## Arabidopsis thaliana At2g36885 (Expressed protein)

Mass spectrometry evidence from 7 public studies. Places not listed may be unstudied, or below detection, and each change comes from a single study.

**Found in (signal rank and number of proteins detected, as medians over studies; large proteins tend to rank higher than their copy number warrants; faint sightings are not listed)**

  seed — rank 940 of 7800 (1 study)
  root — rank 1000 of 7100 (2 studies, 500 to 1500)
  whole plant — rank 3100 of 7500 (2 studies, 1400 to 4700)

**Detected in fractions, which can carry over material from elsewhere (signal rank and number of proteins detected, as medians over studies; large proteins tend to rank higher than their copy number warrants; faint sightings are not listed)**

  seed, polysomes — rank 350 of 5300 (1 study)
  shoot, thylakoids — rank 260 of 2600 (1 study)
  seed, monosomes — rank 1500 of 6300 (1 study)

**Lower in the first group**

  imbibed (48 h) vs after-ripened seeds, monosomal fraction, in seeds of Arabidopsis thaliana accession Cvi-0: 2.9-fold (n=3)
  Cvi-0 vs Col-0, imbibed seeds, monosomal fraction, in seeds of Arabidopsis thaliana accession Cvi-0 vs seeds of Arabidopsis thaliana accession Col-0: 2-fold (n=3)